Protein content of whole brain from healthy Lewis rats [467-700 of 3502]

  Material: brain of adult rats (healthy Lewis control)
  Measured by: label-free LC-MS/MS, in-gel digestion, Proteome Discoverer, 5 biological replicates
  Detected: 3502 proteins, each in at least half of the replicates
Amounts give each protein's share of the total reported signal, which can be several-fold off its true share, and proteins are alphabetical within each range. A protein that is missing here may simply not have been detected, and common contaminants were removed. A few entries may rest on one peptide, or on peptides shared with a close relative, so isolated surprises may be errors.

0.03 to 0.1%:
Gene or accession,Description
AFP20582.1,"myelin basic protein transcript variant N, partial"
Aldh6a1,"Methylmalonate-semialdehyde/malonate-semialdehyde dehydrogenase [acylating], mitochondrial"
Atic,Bifunctional purine biosynthesis protein ATIC
Atl1,Atlastin-1
Atp5f1e,"ATP synthase F(1) complex subunit epsilon, mitochondrial"
Ca8,Carbonic anhydrase-related protein
Cplx2,Complexin-2
Cpt2,"Carnitine O-palmitoyltransferase 2, mitochondrial"
Crym,Ketimine reductase mu-crystallin
Csrp1,Cysteine and glycine-rich protein 1
EDL79281.1,"NCK-associated protein 1, isoform CRA_a"
EDL80287.1,"Phospholipase C, beta 1"
EDL84848.1,"rCG42490, isoform CRA_b"
Eif5a,Eukaryotic translation initiation factor 5A-1
Gmfb,Glia maturation factor beta
Gstm7,Glutathione S-transferase Mu 7
Hadhb,"Trifunctional enzyme subunit beta, mitochondrial"
Kif5b,Kinesin-1 heavy chain
Lgals1,Galectin-1
NP_001011927.1,V-type proton ATPase subunit d 1
NP_001032415.1,NADH dehydrogenase [ubiquinone] 1 beta subcomplex subunit 4
NP_001099706.1,flavin reductase (NADPH)
NP_001101556.1,Early endosome antigen 1
NP_112392.1,coup transcription factor 1
NP_113817.2,Proteasome subunit beta type-4
NP_113986.1,Solute carrier family 12 member 2
Pabpc1,Polyadenylate-binding protein 1
Rhob,Rho-related GTP-binding protein RhoB
Rtn1,Reticulon-1
Skp1,S-phase kinase-associated protein 1
Syt12,Synaptotagmin-12
Vamp1,Vesicle-associated membrane protein 1
XP_003751931.1,LOW QUALITY PROTEIN: synaptic vesicle membrane protein VAT-1 homolog-like isoform X1
XP_006231133.1,DNA damage-binding protein 1 isoform X1
XP_006232213.1,inositol monophosphatase 1 isoform X1
XP_006235022.1,fumarylacetoacetate hydrolase domain-containing protein 2 isoform X1
XP_006235190.1,D-tyrosyl-tRNA(Tyr) deacylase 1 isoform X1
XP_006238183.1,PHD finger protein 24 isoform X1
XP_006244914.2,tripeptidyl-peptidase 2 isoform X2
XP_006248596.1,eukaryotic initiation factor 4A-II isoform X1
XP_006251232.1,calcium/calmodulin-dependent protein kinase type II subunit beta isoform X1
XP_008759897.1,"spectrin alpha chain, non-erythrocytic 1 isoform X3"
XP_008762796.1,rho-associated protein kinase 2 isoform X1
XP_017450231.1,dynactin subunit 2 isoform X1

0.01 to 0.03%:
Id,Protein name
A1i3,Alpha-1-inhibitor 3
AAH72472.1,Hsd17b4 protein
AAH87686.1,"Acidic (leucine-rich) nuclear phosphoprotein 32 family, member A"
AAP78744.1,
AAP82937.1,Oligodendrocyte myelin glycoprotein
AAP92659.1,
Acad9,"Complex I assembly factor ACAD9, mitochondrial"
Acp1,Low molecular weight phosphotyrosine protein phosphatase
Acsf2,"Medium-chain acyl-CoA ligase ACSF2, mitochondrial"
Actr2,Actin-related protein 2
Acyp2,Acylphosphatase-2
Add2,Beta-adducin
Akap12,A-kinase anchor protein 12
Aldh7a1,Alpha-aminoadipic semialdehyde dehydrogenase
Ap2s1,AP-2 complex subunit sigma
Apoa1,Apolipoprotein A-I
Arpc5,Actin-related protein 2/3 complex subunit 5
Atp1b3,Sodium/potassium-transporting ATPase subunit beta-3
Atp6v1f,V-type proton ATPase subunit F
BAA21903.1,"A regulatory subunit of protein phosphatase 2A, partial"
Bsg,Basigin
C1qbp,"Complement component 1 Q subcomponent-binding protein, mitochondrial"
CAE48381.1,TPA: proteasome subunit alpha type 3-like
Cap2,Adenylyl cyclase-associated protein 2
Capg,Macrophage-capping protein
Capza2,F-actin-capping protein subunit alpha-2
Cat,Catalase
Cbr1,Carbonyl reductase [NADPH] 1
Cnrip1,CB1 cannabinoid receptor-interacting protein 1
Dars1,"Aspartate--tRNA ligase, cytoplasmic"
Ddah1,"N(G),N(G)-dimethylarginine dimethylaminohydrolase 1"
Ddah2,Putative hydrolase DDAH2
Ddx39b,Spliceosome RNA helicase Ddx39b
Dpp6,A-type potassium channel modulatory protein DPP6
Eci1,"Enoyl-CoA delta isomerase 1, mitochondrial"
EDL77350.1,"Nudix (Nucleoside diphosphate linked moiety X)-type motif 16 (Predicted), isoform CRA_a"
EDL79271.1,"phosphodiesterase 1A, calmodulin-dependent, isoform CRA_a"
EDL80383.1,"rCG31129, isoform CRA_a"
EDL80949.1,"Peptidyl arginine deiminase, type II, isoform CRA_a"
EDL86257.1,"vinculin (predicted), isoform CRA_a"
EDL94875.1,Calpain 2
EDL95078.1,"cystatin C, isoform CRA_a"
EDL97037.1,
EDL98751.1,"rCG55135, isoform CRA_a"
EDM02640.1,"calmodulin 2, isoform CRA_b"
EDM08063.1,"rCG54023, isoform CRA_a"
EDM17722.1,"rCG40707, isoform CRA_b"
EDM18400.1,"rCG40478, isoform CRA_j"
Eef1b2,Elongation factor 1-beta
Eif4h,Eukaryotic translation initiation factor 4H
Erp29,Endoplasmic reticulum resident protein 29
Fam162a,Protein FAM162A
G6pdx,Glucose-6-phosphate 1-dehydrogenase
Gars1,Glycine--tRNA ligase
GLTP,Glycolipid transfer protein
Gnb2,Guanine nucleotide-binding protein G(I)/G(S)/G(T) subunit beta-2
Gria2,Glutamate receptor 2
Hagh,"Hydroxyacylglutathione hydrolase, mitochondrial"
Hapln1,Hyaluronan and proteoglycan link protein 1
Hpx,Hemopexin
Kif5c,Kinesin heavy chain isoform 5C
Kpnb1,Importin subunit beta-1
Lancl1,Glutathione S-transferase LANCL1
Lgi1,Leucine-rich glioma-inactivated protein 1
Lin7a,Protein lin-7 homolog A
Map2k1,Dual specificity mitogen-activated protein kinase kinase 1
Mapre1,Microtubule-associated protein RP/EB family member 1
Matr3,Matrin-3
Mpc2,Mitochondrial pyruvate carrier 2
Naxe,NAD(P)H-hydrate epimerase
Ndufa11,NADH dehydrogenase [ubiquinone] 1 alpha subcomplex subunit 11
NP_001000713.1,olfactory receptor Olr1523
NP_001002822.2,Coiled-coil alpha-helical rod protein 1
NP_001008302.1,Ubiquitin carboxyl-terminal hydrolase 14
NP_001009290.1,NADH dehydrogenase [ubiquinone] 1 subunit C2
NP_001009694.1,ribose-phosphate pyrophosphokinase 1
NP_001013982.1,"Acyl-coenzyme A thioesterase 9, mitochondrial"
NP_001014209.1,lanC-like protein 2
NP_001019914.1,UTP--glucose-1-phosphate uridylyltransferase
NP_001020442.1,"splicing factor, proline- and glutamine-rich"
NP_001037707.1,"Pyruvate dehydrogenase protein X component, mitochondrial"
NP_001040563.2,COP9 signalosome complex subunit 7a isoform 2
NP_001094189.1,AP-3 complex subunit delta-1
NP_001099403.1,Actin-related protein 2/3 complex subunit 3
NP_001099792.1,"NADH dehydrogenase [ubiquinone] iron-sulfur protein 8, mitochondrial"
NP_001099931.1,Rho-related GTP-binding protein RhoC
NP_001100028.2,14 kDa phosphohistidine phosphatase
NP_001100242.2,NADH dehydrogenase [ubiquinone] 1 alpha subcomplex subunit 7
NP_001100747.1,leucine-rich repeat LGI family member 3 precursor
NP_001100906.1,uncharacterized protein KIAA0513 homolog
NP_001100987.1,cytoplasmic FMR1-interacting protein 1
NP_001101932.2,"Monofunctional C1-tetrahydrofolate synthase, mitochondrial"
NP_001101941.1,NEDD8-conjugating enzyme Ubc12
NP_001121662.1,Sorcin
NP_001163049.1,GTP-binding protein Di-Ras2
NP_001163936.1,ubiquinol-cytochrome c reductase complex 7.2kDa protein
NP_001178534.1,"28S ribosomal protein S36, mitochondrial"
NP_001178814.1,Glycerol-3-phosphate dehydrogenase 1-like protein
NP_001292164.1,Lamin-B2
NP_001292806.1,Myosin-9
NP_037199.2,dolichyl-diphosphooligosaccharide--protein glycosyltransferase subunit 1 precursor
NP_113697.1,glutathione S-transferase alpha-3
NP_446110.1,Guanine nucleotide-binding protein G(I)/G(S)/G(O) subunit gamma-3
Ola1,Obg-like ATPase 1
Oxct1,"Succinyl-CoA:3-ketoacid coenzyme A transferase 1, mitochondrial"
Pcyox1,Prenylcysteine oxidase 1
Pdia6,Protein disulfide-isomerase A6
Pgrmc1,Membrane-associated progesterone receptor component 1
Pi4ka,Phosphatidylinositol 4-kinase alpha
Pkm,Pyruvate kinase PKM
Por,NADPH--cytochrome P450 reductase
Ppid,Peptidyl-prolyl cis-trans isomerase D
Ppp2cb,Serine/threonine-protein phosphatase 2A catalytic subunit beta isoform
Prxl2a,Peroxiredoxin-like 2A
Psma1,Proteasome subunit alpha type-1
Psma2,Proteasome subunit alpha type-2
Psmb2,Proteasome subunit beta type-2
Psmd13,26S proteasome non-ATPase regulatory subunit 13
Psmd2,26S proteasome non-ATPase regulatory subunit 2
Rab21,Ras-related protein Rab-21
Rab2a,Ras-related protein Rab-2A
Rab3c,Ras-related protein Rab-3C
Rgs7,Regulator of G-protein signaling 7
Rnh1,Ribonuclease inhibitor
Sccpdh,Saccharopine dehydrogenase-like oxidoreductase
Scp2,Sterol carrier protein 2
Septin9,Septin-9
Serpina1,Alpha-1-antiproteinase
Slc25a22,Mitochondrial glutamate carrier 1
Slc6a1,Sodium- and chloride-dependent GABA transporter 1
Slc6a9,Sodium- and chloride-dependent glycine transporter 1
Snap25,Synaptosomal-associated protein 25
Snd1,Staphylococcal nuclease domain-containing protein 1
Sv2b,Synaptic vesicle glycoprotein 2B
Tagln,Transgelin
Timm13,Mitochondrial import inner membrane translocase subunit Tim13
Tppp3,Tubulin polymerization-promoting protein family member 3
Trap1,"Heat shock protein 75 kDa, mitochondrial"
Uso1,General vesicular transport factor p115
Vars1,Valine--tRNA ligase
Vcan,Versican core protein
XP_001068232.2,40S ribosomal protein S13-like
XP_001072089.1,histone H1.3
XP_003750078.4,40S ribosomal protein S14 isoform X1
XP_003753602.3,proteasome subunit beta type-6
XP_006222280.1,PH and SEC7 domain-containing protein 3 isoform X10
XP_006229631.1,filamin-A isoform X1
XP_006230370.1,proline-rich transmembrane protein 2 isoform X1
XP_006230684.1,src substrate cortactin isoform X1
XP_006230711.1,reticulon-3 isoform X1
XP_006231532.1,alpha-centractin isoform X1
XP_006232643.1,tropomyosin alpha-3 chain isoform X14
XP_006233198.1,"serine--tRNA ligase, cytoplasmic isoform X1"
XP_006233395.1,ubiquitin-conjugating enzyme E2 D3 isoform X1
XP_006235316.1,NSFL1 cofactor p47 isoform X1
XP_006240160.1,proteasome subunit alpha type-6 isoform X1
XP_006241915.1,cleavage and polyadenylation specificity factor subunit 1 isoform X1
XP_006242446.1,heterogeneous nuclear ribonucleoprotein A1 isoform X1
XP_006242480.1,poly(rC)-binding protein 2 isoform X11
XP_006243544.1,phosphoacetylglucosamine mutase isoform X2
XP_006245435.1,calcium-binding protein 39 isoform X1
XP_006246746.1,disks large homolog 4 isoform X2
XP_006248665.1,catechol O-methyltransferase isoform X1
XP_006249183.1,mitochondrial fission 1 protein isoform X1
XP_006250385.1,cell adhesion molecule 3 isoform X1
XP_006250487.1,bifunctional glutamate/proline--tRNA ligase isoform X1
XP_006251036.1,phospholipid-transporting ATPase IA isoform X2
XP_006254889.1,thioredoxin-like protein 1 isoform X1
XP_006257496.1,plastin-3 isoform X1
XP_008761278.1,"deoxyguanosine kinase, mitochondrial isoform X1"
XP_008763615.1,prolow-density lipoprotein receptor-related protein 1 isoform X1
XP_008765606.1,vesicle-associated membrane protein-associated protein A isoform X1
XP_008766344.1,contactin-associated protein 1 isoform X1
XP_008766350.1,MAGUK p55 subfamily member 2 isoform X1
XP_008766573.1,protein TANC2 isoform X1
XP_008771020.1,"ATP-dependent 6-phosphofructokinase, liver type isoform X1"
XP_008771857.1,neural cell adhesion molecule L1 isoform X1
XP_008772548.1,nesprin-1 isoform X6
XP_017443535.1,pericentrin isoform X1
XP_017444381.1,protein tweety homolog 1 isoform X1
XP_017446415.1,WD repeat-containing protein 47 isoform X1
XP_017448035.1,catenin alpha-2 isoform X3
XP_017451115.1,serine/threonine-protein phosphatase 2A 65 kDa regulatory subunit A beta isoform isoform X1
XP_017451422.1,guanine nucleotide-binding protein subunit beta-5 isoform X1
XP_017452608.1,septin-4 isoform X2
XP_017454152.1,dynamin-3 isoform X2
XP_017454497.1,"LOW QUALITY PROTEIN: isoleucine--tRNA ligase, mitochondrial isoform X1"
XP_017458327.1,LOW QUALITY PROTEIN: IQ motif and SEC7 domain-containing protein 1 isoform X4
XP_017458972.1,kinesin-like protein KIF21A isoform X20
XP_221359.1,40S ribosomal protein S26-like